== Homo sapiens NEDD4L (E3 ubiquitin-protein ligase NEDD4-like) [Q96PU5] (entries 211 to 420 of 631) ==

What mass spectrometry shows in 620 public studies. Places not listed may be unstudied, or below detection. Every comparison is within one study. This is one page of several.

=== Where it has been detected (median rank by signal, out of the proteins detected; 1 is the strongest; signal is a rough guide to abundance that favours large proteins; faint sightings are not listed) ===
HMC3 cells; no. 3300 of 8100 (2 studies, 2000 to 4500)
blood; no. 2100 of 3400 (1 study)
Ishikawa cells; no. 3000 of 6800 (1 study)
92-1 cells; no. 2000 of 2900 (1 study)
A549-ACE2 cells; no. 2900 of 6000 (2 studies, 2300 to 3400)
RC-K8 cells; no. 3300 of 7800 (1 study)
colorectal adenoma; no. 2700 of 5200 (2 studies, 2100 to 3200)
brain endothelial cells; no. 3400 of 8500 (1 study)
frontal cortex; no. 2700 of 5100 (2 studies, 1900 to 3400)
451Lu cells; no. 2300 of 4000 (1 study)
keratinocytes; no. 2400 of 4100 (4 studies, 2000 to 2700)
HCT-15 cells; no. 2900 of 5900 (2 studies, 2200 to 3500)
RKO cells; no. 3100 of 7000 (5 studies, 2500 to 4000)
SW480 cells; no. 3200 of 7400 (6 studies, 2800 to 5000)
SNU-423 cells; no. 3000 of 6600 (1 study)
OMM2.3 cells; no. 2100 of 3300 (1 study)
VCaP cells; no. 3000 of 6300 (2 studies, 2900 to 3000)
right atrial appendage; no. 2400 of 3900 (1 study)
KM12L4a cells; no. 2800 of 5600 (1 study)
colorectal cancer organoids; no. 3000 of 6300 (2 studies)
kidney organoids; no. 2500 of 4200 (1 study)
MCF7 and T47D cells; no. 3300 of 7400 (1 study)
UM-UC-3 cells; no. 2700 of 5200 (1 study)
choroid plexus organoids; no. 3000 of 6300 (1 study)
K562 cells; no. 3300 of 7500 (11 studies, middle half 3100 to 3600)
stratum corneum; no. 2300 of 3500 (1 study)
MEG-01 cells; no. 3300 of 7300 (2 studies, 2900 to 3700)
MEL202 R625G-DEG cells; no. 3400 of 7900 (1 study)
intestinal epithelial cell monolayers; no. 2800 of 5500 (1 study)
Huh7 cells (Homo sapiens with MERS coronavirus); no. 3200 of 6900 (1 study)
nasal epithelium ALI culture; no. 2500 of 4300 (1 study)
SKOV3-IP1 cells; no. 3100 of 6300 (1 study)
breast tumor; no. 2700 of 4900 (3 studies, 1300 to 2900)
middle temporal gyrus; no. 2200 of 3200 (1 study)
nasal epithelium ALI culture (Homo sapiens with Severe acute respiratory syndrome coronavirus 2); no. 2500 of 4300 (1 study)
NALM-6 cells; no. 3500 of 8100 (1 study)
HepG2 cells; no. 3400 of 7800 (12 studies, middle half 3000 to 3900)
lung endothelial cells; no. 3600 of 8500 (1 study)
EA.hy926 cells; no. 3500 of 7900 (2 studies, 3100 to 3800)
BT-549 cells; no. 3000 of 5900 (2 studies, 2800 to 3200)
dentate gyrus; no. 2700 of 4900 (1 study)
synovial membrane; no. 3300 of 7000 (1 study)
skin organoid epidermis; no. 3300 of 7100 (1 study)
Huh7 cells; no. 3400 of 7400 (7 studies, 2400 to 4400)
substantia nigra; no. 2800 of 5000 (2 studies, 2500 to 3200)
T2 cells; no. 2700 of 4700 (1 study)
GAMG cells; no. 3300 of 7000 (2 studies, 2800 to 3900)
HMy2.C1R cells; no. 3500 of 7700 (1 study)
aortic endothelial cells; no. 3700 of 8600 (1 study)
HEK293 cells; no. 3400 of 7200 (23 studies, middle half 2700 to 4400)
HLE-B3 cells; no. 2700 of 4600 (1 study)
HCT116 cells; no. 3300 of 6700 (16 studies, middle half 2900 to 3900)
SW1463 cells; no. 3700 of 8600 (1 study)
breast; no. 3300 of 6600 (2 studies, 2900 to 3600)
SK-HEP-1 cells; no. 2400 of 3600 (1 study)
brain; no. 3000 of 5700 (2 studies, 2700 to 3400)
glioblastoma cells; no. 3400 of 7200 (3 studies, 2500 to 4500)
brain microvascular endothelial cells; no. 3200 of 6300 (2 studies, 3000 to 3400)
colon cancer cells; no. 3200 of 6100 (1 study)
gingival fibroblasts (Homo sapiens with Human alphaherpesvirus 1); no. 2900 of 5200 (1 study)
trophectoderm-like cells; no. 3800 of 8600 (1 study)
foreskin fibroblasts; no. 3500 of 7200 (1 study)
gastric cancer cell lines; no. 3500 of 7500 (1 study)
fibroblasts; no. 3500 of 7500 (2 studies, 2800 to 4200)
NCI-H2030 cells; no. 3100 of 5600 (2 studies, 2400 to 3800)
SW620 cells; no. 3400 of 6800 (3 studies, 3300 to 3500)
cardiac organoids; no. 2600 of 3900 (1 study)
differentiated neural progenitor cells; no. 3200 of 5900 (1 study)
iPSC-derived cardiac cells; no. 3400 of 6800 (1 study)
QBI-293 cells; no. 3500 of 7000 (1 study)
cultured cancer cells; no. 3800 of 8300 (1 study)
RPTEC/TERT1 cells; no. 2600 of 4000 (1 study)
cancer-associated fibroblasts; no. 3300 of 6400 (1 study)
Kasumi-1 cells; no. 2700 of 4200 (1 study)
umbilical vein endothelial cells; no. 3300 of 6200 (2 studies, 2700 to 3900)
A549-ACE2 cells (Homo sapiens with Severe acute respiratory syndrome-related coronavirus); no. 3200 of 5700 (1 study)
embryoid bodies; no. 3700 of 7200 (1 study)
tumor; no. 3400 of 6200 (1 study)
osteosarcoma cells; no. 3600 of 7100 (1 study)
HSMM-C3 cells; no. 2800 of 4100 (1 study)
Huh1 cells; no. 3300 of 5900 (2 studies, 2500 to 4100)
prostate cancer cells; no. 4300 of 9600 (1 study)
myotubes; no. 3000 of 4800 (1 study)
LS1034 cells; no. 3800 of 7900 (1 study)
Flp-In T-REx 293 cells; no. 4000 of 8300 (1 study)
BT-20 cells; no. 3900 of 8100 (1 study)
BE(2)-C cells; no. 3800 of 7400 (1 study)
HEK293 Flp-In cells; no. 4000 of 8400 (1 study)
pluripotent stem cells; no. 3300 of 5600 (1 study)
dental pulp stem cells; no. 2900 of 4400 (1 study)
intestinal organoid monolayers (Homo sapiens with microbial community); no. 3500 of 6300 (1 study)
NCI-H292 cells; no. 3400 of 6000 (1 study)
A549 cells (Homo sapiens with Severe acute respiratory syndrome coronavirus 2); no. 3300 of 5500 (2 studies, 2500 to 4200)
Panc 10.05 cells; no. 3300 of 5500 (1 study)
MDA-MB-468 cells; no. 3700 of 6700 (3 studies, 3000 to 3900)
colon; no. 3000 of 4400 (3 studies, 860 to 3400)
GP2d cells; no. 3700 of 6700 (1 study)
OECM-1 cells; no. 3700 of 6700 (1 study)
A2780 cells; no. 4000 of 7600 (2 studies, 3600 to 4400)
SH-SY5Y cells; no. 4200 of 8600 (8 studies, middle half 3700 to 4700)
HFFF-TERT fibroblasts (Homo sapiens with Vaccinia virus); no. 3800 of 6900 (2 studies, 3700 to 3900)
kidney endothelial cells; no. 4200 of 8500 (1 study)
SK-MEL-147 cells; no. 4100 of 8000 (1 study)
N/TERT-1 keratinocytes; no. 3800 of 6900 (1 study)
HFFF-TERT fibroblasts; no. 3800 of 6900 (2 studies, 3700 to 3900)
HEK293A cells; no. 3100 of 4400 (1 study)
pelvis; no. 3400 of 5400 (1 study)
IMR-90 cells; no. 4000 of 7500 (1 study)
colorectal tumor; no. 4200 of 8000 (2 studies, 4000 to 4300)
ES-2 cells; no. 3200 of 4800 (1 study)
Jurkat cells; no. 3800 of 6700 (6 studies, 2600 to 3900)
MIA PaCa-2 cells; no. 3900 of 6800 (3 studies, 2900 to 4000)
SUM159PT cells; no. 3500 of 5400 (2 studies, 3300 to 3600)
Caco-2 cells (Homo sapiens with Severe acute respiratory syndrome coronavirus 2); no. 3400 of 5200 (3 studies, 1800 to 4200)
MCF-7 cells; no. 4000 of 7000 (14 studies, middle half 2800 to 4200)
N/TERT keratinocytes; no. 3200 of 4700 (1 study)
lymphoma cell lines; no. 4500 of 9100 (1 study)
A431 cells; no. 4200 of 8000 (2 studies, 3900 to 4600)
iPSC-derived midbrain progenitor cells; no. 3900 of 6700 (1 study)
DKFZ-BT66 cells; no. 3600 of 5700 (1 study)
lung tumor; no. 3900 of 6600 (3 studies, 3000 to 4000)
jejunal enteroids; no. 4000 of 6700 (1 study)
pleura; no. 3600 of 5500 (1 study)
KYSE-270 cells; no. 4400 of 8300 (1 study)
SaOS-2 cells; no. 4000 of 7000 (1 study)
TIG-3 cells; no. 4000 of 6700 (1 study)
U937 cells; no. 4000 of 6800 (2 studies, 3900 to 4100)
MRC-5 cells; no. 3800 of 5900 (1 study)
fibroblasts (Homo sapiens with Murine respirovirus); no. 4200 of 7300 (1 study)
HEK293T cells; no. 4200 of 7300 (14 studies, middle half 3700 to 4700)
right atrium; no. 3600 of 5200 (1 study)
liver metastasis; no. 4200 of 7000 (1 study)
cultured adipocytes; no. 3900 of 6000 (1 study)
lentoid bodies; no. 4600 of 8700 (1 study)
LGG275 astrocytoma cells; no. 3600 of 5300 (1 study)
OPM-2 cells; no. 4500 of 8100 (1 study)
NCI-H929 cells; no. 4600 of 8500 (1 study)
Huh7 cells (Homo sapiens with SARS coronavirus); no. 4000 of 6500 (1 study)
mesangial cells; no. 4100 of 6800 (1 study)
NCI-H1975 cells; no. 4500 of 7900 (1 study)
MD55A3 cells; no. 4400 of 7700 (1 study)
MRC-5 cells (Homo sapiens with Simian adenovirus Y25 with Severe acute respiratory syndrome coronavirus 2); no. 3900 of 5900 (1 study)
U1 cells (Homo sapiens with Human immunodeficiency virus 1); no. 4100 of 6400 (1 study)
HFFF-TERT fibroblasts (Homo sapiens with human cytomegalovirus); no. 3900 of 5800 (1 study)
Ramos cells; no. 4200 of 6700 (2 studies, 4100 to 4300)
liver spheroids; no. 4000 of 5900 (1 study)
VL-17A cells; no. 4100 of 6100 (1 study)
HPAC cells; no. 4100 of 6100 (1 study)
iPSC-derived myoblasts; no. 4000 of 5700 (1 study)
myocardium; no. 4100 of 6000 (1 study)
mammary xenograft tumor (Homo sapiens with Mus musculus); no. 4700 of 8100 (1 study)
T-REx-293 cells; no. 5000 of 8900 (1 study)
UT-7 cells; no. 4100 of 5900 (1 study)
SET-2 cells; no. 4100 of 5900 (1 study)
iPSC-derived endothelial cells; no. 4400 of 6700 (1 study)
RCC4 cells; no. 4300 of 6300 (1 study)
osteoblasts; no. 4500 of 7100 (1 study)
LPS141 cells; no. 4400 of 6600 (1 study)
organotypic epidermis; no. 4500 of 6700 (1 study)
SU.86.86 cells; no. 4900 of 7900 (1 study)
MM.1S cells; no. 4600 of 6800 (2 studies, 3700 to 5500)
ovarian tumor; no. 5300 of 8900 (1 study)
pancreatic neuroendocrine neoplasm; no. 4800 of 7000 (1 study)
mobilized peripheral blood CD34+ cells; no. 5300 of 8300 (1 study)
Flp-In 293 cells; no. 5100 of 7700 (1 study)
THP-1 macrophages; no. 5000 of 7100 (1 study)
Ewing sarcoma cells; no. 5100 of 7300 (1 study)
THP-1 macrophages (Homo sapiens with Vaccinia virus); no. 5000 of 7200 (1 study)
Merkel cell carcinoma xenograft tumor (Homo sapiens with Mus musculus); no. 6700 of 11000 (1 study)

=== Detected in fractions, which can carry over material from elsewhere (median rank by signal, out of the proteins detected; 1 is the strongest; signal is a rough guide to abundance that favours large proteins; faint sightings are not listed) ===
LAPC-4 cells, extracellular vesicles; no. 240 of 5600 (1 study)
MCF10A cells, extracellular vesicles; no. 110 of 1000 (1 study)
fetal cortex cerebroids, insoluble extracellular matrix fraction; no. 180 of 2500 (1 study)
retinal pigment epithelium, mitochondria-enriched fraction; no. 290 of 4100 (1 study)
HEK293T cells, extracellular vesicles; no. 280 of 2300 (4 studies, 240 to 760)
OMM2.5 cells, extracellular vesicles; no. 260 of 1600 (1 study)
Jurkat cells, extracellular vesicles; no. 410 of 3600 (1 study)
fetal cortex cerebroids, soluble ECM fraction; no. 380 of 2800 (1 study)
MOLM-14 cells, extracellular vesicles; no. 400 of 2800 (1 study)
MDA-MB-231 cells, extracellular vesicles; no. 330 of 1800 (1 study)
fetal cortex cerebroids, cellular CHAPS-soluble fraction; no. 410 of 2700 (1 study)
angular gyrus, sarkosyl-insoluble fraction; no. 710 of 7500 (1 study)
PC-3 cells, extracellular vesicles; no. 300 of 1000 (1 study)
virions (Zaire ebolavirus with Homo sapiens); no. 560 of 3300 (1 study)
seminal plasma, extracellular vesicles; no. 480 of 2200 (1 study)
plasma cells, cell surface; no. 600 of 3500 (1 study)
urine, extracellular vesicles; no. 410 of 1500 (1 study)
amniotic fluid, extracellular vesicles; no. 620 of 3400 (1 study)
PC-3 cells, membranes; no. 880 of 4600 (1 study)
HIPEC cells, extracellular vesicles; no. 650 of 2200 (1 study)
iPSC-derived motor neurons, synaptosomes; no. 880 of 3300 (1 study)
iPSC-derived astrocytes, extracellular vesicles; no. 940 of 3600 (1 study)
fibroblasts, cytosol; no. 1300 of 6100 (1 study)
LNCaP cells, extracellular vesicles; no. 1100 of 3800 (1 study)
iPSC-derived astrocytes, extracellular vesicles (Homo sapiens with JC polyomavirus); no. 1000 of 3600 (1 study)
K562 cells, lysosomal insoluble fraction; no. 1000 of 3600 (1 study)
cerebral cortex, synaptoneurosomes; no. 1300 of 5400 (1 study)
fibroblasts, cytosol (Homo sapiens with Murine respirovirus); no. 1300 of 5900 (1 study)
brain white matter, myelin; no. 1300 of 4600 (1 study)
Huh7 cells, cytoplasm; no. 1500 of 5700 (1 study)
A549 cells, early endosomes (Homo sapiens with Influenza A virus); no. 2000 of 7400 (1 study)

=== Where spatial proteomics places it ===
cytosol; U2OS cells, NCI-H2009 cells, SGBS preadipocytes, iNeurons, A549 cells

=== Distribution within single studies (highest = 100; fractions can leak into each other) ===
skin cancer cell lines 100, prostate cancer cell lines 85, thyroid cancer cells 68, endometrium cancer cell lines 67, down to soft tissue cancer cell lines 25
HCC38 cells 100, SUM149PT cells 66, HCC1143 cells 56, T47D cells 55, down to MDA-MB-157 cells 28
MDA-MB-231 cells 100, SUM185PE cells 55, MDA-MB-453 cells 49, MDA-MB-468 cells 40, down to BT-549 cells 31
G-361 cells 100, SH-4 cells 34, SK-MEL-3 cells 31, SK-MEL-1 cells 27, down to RPMI-7951 cells 7
NALM-16 cells 100, TMD5 cells 88, SUP-B15 cells 86, Kasumi-2 cells 79, down to COG-LL-394h cells 23
COR-L24 cells 100, TT cells 52, KYSE-270 cells 19, SU.86.86 cells 14
lateral ganglionic eminence 100, medial ganglionic eminence 81, striatum 73, dorsal subventricular zone 59, down to cerebellar cortex 20
RPE1 cells 100, U2OS cells 52, HCT116 cells 40, HEK293T cells 23
HLE cells 100, HuH-6 cells 80, PH5CH hepatocytes 70, HLF cells 63, down to SNU-182 cells 7